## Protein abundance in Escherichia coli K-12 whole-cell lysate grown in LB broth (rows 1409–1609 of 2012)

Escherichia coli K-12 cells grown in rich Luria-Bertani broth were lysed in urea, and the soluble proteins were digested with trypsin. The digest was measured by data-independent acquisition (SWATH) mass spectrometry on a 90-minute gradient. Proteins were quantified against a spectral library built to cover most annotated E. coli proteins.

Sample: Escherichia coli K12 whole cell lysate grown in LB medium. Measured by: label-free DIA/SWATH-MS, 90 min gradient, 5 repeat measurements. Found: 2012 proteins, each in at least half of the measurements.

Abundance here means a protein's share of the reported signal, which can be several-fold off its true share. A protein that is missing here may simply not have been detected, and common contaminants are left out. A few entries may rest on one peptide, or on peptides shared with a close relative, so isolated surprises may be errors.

rank	gene	description	amount (ppm)
1409	glgX	Glycogen debranching enzyme	15
1410	lpxL	Lipid A biosynthesis lauroyltransferase	15
1411	djlA	Co-chaperone protein DjlA	15
1412	gpmB	Probable phosphoglycerate mutase GpmB	15
1413	dgoR	Galactonate operon transcriptional repressor	15
1414	mdtF	Multidrug resistance protein MdtF	15
1415	rbbA	Ribosome-associated ATPase	15
1416	sbcD	Nuclease SbcCD subunit D	15
1417	ybdF	Uncharacterized protein YbdF	15
1418	fumD	Fumarase D	15
1419	ppsR	Phosphoenolpyruvate synthase regulatory protein	15
1420	nanR	HTH-type transcriptional repressor NanR	15
1421	exuR	Exu regulon transcriptional regulator	14
1422	zur	Zinc uptake regulation protein	14
1423	prkB	Probable phosphoribulokinase	14
1424	ggaR	HTH-type transcriptional regulator GgaR	14
1425	yqjG	Glutathionyl-hydroquinone reductase YqjG	14
1426	hisI	Histidine biosynthesis bifunctional protein HisIE	14
1427	nsrR	HTH-type transcriptional repressor NsrR	14
1428	argE	Acetylornithine deacetylase	14
1429	yhdP	Intermembrane phospholipid transporter YhdP	14
1430	recR	Recombination protein RecR	14
1431	astA	Arginine N-succinyltransferase	14
1432	deoR	Deoxyribose operon repressor	14
1433	rlmG	Ribosomal RNA large subunit methyltransferase G	14
1434	yphF	ABC transporter periplasmic-binding protein YphF	14
1435	ycjW	Uncharacterized HTH-type transcriptional regulator YcjW	14
1436	yoaH	UPF0181 protein YoaH	14
1437	agaR	Putative aga operon transcriptional repressor	14
1438	surE	5'/3'-nucleotidase SurE	14
1439	sppA	Protease 4	14
1440	zapE	Cell division protein ZapE	14
1441	uhpA	Transcriptional regulatory protein UhpA	14
1442	pspB	Phage shock protein B	14
1443	mreC	Cell shape-determining protein MreC	14
1444	ycaR	UPF0434 protein YcaR	14
1445	rssA	NTE family protein RssA	14
1446	eptC	Phosphoethanolamine transferase EptC	14
1447	yoaC	Uncharacterized protein YoaC	14
1448	nanM	N-acetylneuraminate epimerase	13
1449	metB	Cystathionine gamma-synthase	13
1450	melA	Alpha-galactosidase	13
1451	yqgF	Putative pre-16S rRNA nuclease	13
1452	ycbB	Probable L,D-transpeptidase YcbB	13
1453	exbB	Biopolymer transport protein ExbB	13
1454	yfhM	Alpha-2-macroglobulin	13
1455	argH	Argininosuccinate lyase	13
1456	dppF	Dipeptide transport ATP-binding protein DppF	13
1457	yciU	Putative double-stranded DNA mimic protein YciU	13
1458	tar	Methyl-accepting chemotaxis protein II	13
1459	ybgC	Acyl-CoA thioester hydrolase YbgC	13
1460	cobT	Nicotinate-nucleotide--dimethylbenzimidazole phosphoribosyltransferase	13
1461	ygeR	Uncharacterized lipoprotein YgeR	13
1462	dkgB	Methylglyoxal reductase DkgB	13
1463	rlmF	Ribosomal RNA large subunit methyltransferase F	13
1464	cytR	HTH-type transcriptional repressor CytR	13
1465	yohC	Inner membrane protein YohC	13
1466	patZ	Peptidyl-lysine N-acetyltransferase PatZ	13
1467	dedD	Cell division protein DedD	13
1468	aroE	Shikimate dehydrogenase (NADP(+))	13
1469	lpxD	UDP-3-O-(3-hydroxymyristoyl)glucosamine N-acyltransferase	13
1470	fimH	Type 1 fimbrin D-mannose specific adhesin	13
1471	nadK	NAD kinase	13
1472	nikR	Nickel-responsive regulator	13
1473	csqR	HTH-type transcriptional repressor CsqR	13
1474	yafC	Uncharacterized HTH-type transcriptional regulator YafC	12
1475	hdfR	HTH-type transcriptional regulator HdfR	12
1476	rlmA	23S rRNA (guanine(745)-N(1))-methyltransferase	12
1477	yfiH	Purine nucleoside phosphorylase YfiH	12
1478	xynR	HTH-type transcriptional regulator XynR	12
1479	waaQ	Lipopolysaccharide heptosyltransferase 3	12
1480	qorB	Quinone oxidoreductase 2	12
1481	ycjF	UPF0283 membrane protein YcjF	12
1482	yidB	Uncharacterized protein YidB	12
1483	ftsK	DNA translocase FtsK	12
1484	greB	Transcription elongation factor GreB	12
1485	astB	N-succinylarginine dihydrolase	12
1486	yoaB	RutC family protein YoaB	12
1487	eptB	Kdo(2)-lipid A phosphoethanolamine 7''-transferase	12
1488	uvrY	Response regulator UvrY	12
1489	preA	NAD-dependent dihydropyrimidine dehydrogenase subunit PreA	12
1490	nagK	N-acetyl-D-glucosamine kinase	12
1491	hsdS	Type I restriction enzyme EcoKI specificity subunit	12
1492	trmH	tRNA (guanosine(18)-2'-O)-methyltransferase	12
1493	yhjG	AsmA family protein YhjG	12
1494	yjjA	Uncharacterized protein YjjA	12
1495	sapA	Probable ABC transporter periplasmic-binding protein SapA	12
1496	hemH	Ferrochelatase	12
1497	cpdB	2',3'-cyclic-nucleotide 2'-phosphodiesterase/3'-nucleotidase	12
1498	yoaE	UPF0053 inner membrane protein YoaE	12
1499	tam	Trans-aconitate 2-methyltransferase	12
1500	pxpA	5-oxoprolinase subunit A	11
1501	ilvC	Ketol-acid reductoisomerase (NADP(+))	11
1502	yjjV	Uncharacterized metal-dependent hydrolase YjjV	11
1503	fic	Probable protein adenylyltransferase Fic	11
1504	pdhR	Pyruvate dehydrogenase complex repressor	11
1505	rffG	dTDP-glucose 4,6-dehydratase 2	11
1506	priA	Replication restart protein PriA	11
1507	nudC	NAD-capped RNA hydrolase NudC	11
1508	holC	DNA polymerase III subunit chi	11
1509	ubiH	2-octaprenyl-6-methoxyphenol hydroxylase	11
1510	yejA	Uncharacterized protein YejA	11
1511	yaiL	Uncharacterized protein YaiL	11
1512	relE	mRNA interferase toxin RelE	11
1513	lysC	Lysine-sensitive aspartokinase 3	11
1514	rhlE	ATP-dependent RNA helicase RhlE	11
1515	dtpB	Dipeptide and tripeptide permease B	11
1516	frdC	Fumarate reductase subunit C	11
1517	nlpI	Lipoprotein NlpI	11
1518	fnr	Fumarate and nitrate reduction regulatory protein	11
1519	fadM	Long-chain acyl-CoA thioesterase FadM	11
1520	rnpA	Ribonuclease P protein component	11
1521	cysG	Siroheme synthase	11
1522	rluE	Ribosomal large subunit pseudouridine synthase E	10
1523	leuD	3-isopropylmalate dehydratase small subunit	10
1524	yfbR	5'-deoxynucleotidase YfbR	10
1525	malF	Maltose/maltodextrin transport system permease protein MalF	10
1526	ybjQ	UPF0145 protein YbjQ	10
1527	yjdI	Uncharacterized protein YjdI	10
1528	phoQ	Sensor protein PhoQ	10
1529	helD	DNA helicase IV	10
1530	sfsA	Sugar fermentation stimulation protein A	10
1531	ydcJ	2-oxoadipate dioxygenase/decarboxylase	10
1532	ybiV	Sugar phosphatase YbiV	10
1533	dauA	C4-dicarboxylic acid transporter DauA	10
1534	plsX	Phosphate acyltransferase	10
1535	pncC	Nicotinamide-nucleotide amidohydrolase PncC	10
1536	argR	Arginine repressor	9.9
1537	lapB	Lipopolysaccharide assembly protein B	9.9
1538	cdh	CDP-diacylglycerol pyrophosphatase	9.9
1539	tolA	Tol-Pal system protein TolA	9.9
1540	puuE	4-aminobutyrate aminotransferase PuuE	9.8
1541	gsiA	Glutathione import ATP-binding protein GsiA	9.8
1542	ycjG	L-Ala-D/L-Glu epimerase	9.8
1543	leuC	3-isopropylmalate dehydratase large subunit	9.7
1544	lpxT	Lipid A 1-diphosphate synthase	9.7
1545	pdxY	Pyridoxal kinase PdxY	9.7
1546	ulaR	HTH-type transcriptional regulator UlaR	9.7
1547	ybaB	Nucleoid-associated protein YbaB	9.6
1548	birA	Bifunctional ligase/repressor BirA	9.6
1549	yqjK	Uncharacterized protein YqjK	9.6
1550	lapA	Lipopolysaccharide assembly protein A	9.6
1551	dnaE	DNA polymerase III subunit alpha	9.6
1552	yacG	DNA gyrase inhibitor YacG	9.6
1553	flgM	Negative regulator of flagellin synthesis	9.6
1554	coaD	Phosphopantetheine adenylyltransferase	9.6
1555	yafV	Omega-amidase YafV	9.6
1556	mcrB	Type IV methyl-directed restriction enzyme EcoKMcrB subunit	9.6
1557	nanK	N-acetylmannosamine kinase	9.6
1558	argB	Acetylglutamate kinase	9.6
1559	rsd	Regulator of sigma D	9.6
1560	lpxB	Lipid-A-disaccharide synthase	9.5
1561	nanY	2,7-anhydro-N-acetylneuraminate hydratase	9.5
1562	frmB	S-formylglutathione hydrolase FrmB	9.5
1563	treR	HTH-type transcriptional regulator TreR	9.5
1564	ibpB	Small heat shock protein IbpB	9.5
1565	yhdE	dTTP/UTP pyrophosphatase	9.4
1566	trhP	tRNA hydroxylation protein P	9.3
1567	yiaJ	DNA-binding transcriptional repressor YiaJ	9.3
1568	mazG	Nucleoside triphosphate pyrophosphohydrolase	9.3
1569	ydhS	Uncharacterized protein YdhS	9.3
1570	spy	Periplasmic chaperone Spy	9.2
1571	ynaI	Low conductance mechanosensitive channel YnaI	9.2
1572	mutM	Formamidopyrimidine-DNA glycosylase	9.2
1573	sad	Succinate semialdehyde dehydrogenase [NAD(P)+] Sad	9.1
1574	ygdI	Uncharacterized lipoprotein YgdI	9.1
1575	nuoK	NADH-quinone oxidoreductase subunit K	9
1576	glcC	Glc operon transcriptional activator	9
1577	modF	ABC transporter ATP-binding protein ModF	9
1578	cysA	Sulfate/thiosulfate import ATP-binding protein CysA	9
1579	sufA	Iron-sulfur cluster assembly protein SufA	9
1580	clsA	Cardiolipin synthase A	9
1581	metC	Cystathionine beta-lyase MetC	8.9
1582	lptF	Lipopolysaccharide export system permease protein LptF	8.9
1583	nudK	GDP-mannose pyrophosphatase	8.9
1584	parE	DNA topoisomerase 4 subunit B	8.8
1585	mepA	Penicillin-insensitive murein endopeptidase	8.8
1586	rfaH	Transcription antitermination protein RfaH	8.8
1587	yddE	Uncharacterized isomerase YddE	8.8
1588	pncB	Nicotinate phosphoribosyltransferase	8.7
1589	yqcC	Uncharacterized protein YqcC	8.7
1590	wecF	TDP-N-acetylfucosamine:lipid II N-acetylfucosaminyltransferase	8.6
1591	rnt	Ribonuclease T	8.6
1592	bioH	Pimeloyl-[acyl-carrier protein] methyl ester esterase	8.6
1593	ybgA	Uncharacterized protein YbgA	8.6
1594	xerC	Tyrosine recombinase XerC	8.5
1595	mrcA	Penicillin-binding protein 1A	8.5
1596	lsrF	3-hydroxy-5-phosphonooxypentane-2,4-dione thiolase	8.5
1597	sufE	Cysteine desulfuration protein SufE	8.5
1598	hfq	RNA-binding protein Hfq	8.5
1599	yjbD	Uncharacterized protein YjbD	8.4
1600	yhhM	Uncharacterized protein YhhM	8.4
1601	ispF	2-C-methyl-D-erythritol 2,4-cyclodiphosphate synthase	8.4
1602	pncA	Nicotinamidase	8.4
1603	galT	Galactose-1-phosphate uridylyltransferase	8.4
1604	ilvA	L-threonine dehydratase biosynthetic IlvA	8.4
1605	mlc	DNA-binding transcriptional repressor Mlc	8.3
1606	ubiI	2-octaprenylphenol hydroxylase	8.3
1607	uxuR	Uxu operon transcriptional regulator	8.3
1608	fecB	Fe(3+) dicitrate-binding periplasmic protein FecB	8.3
1609	holE	DNA polymerase III subunit theta	8.2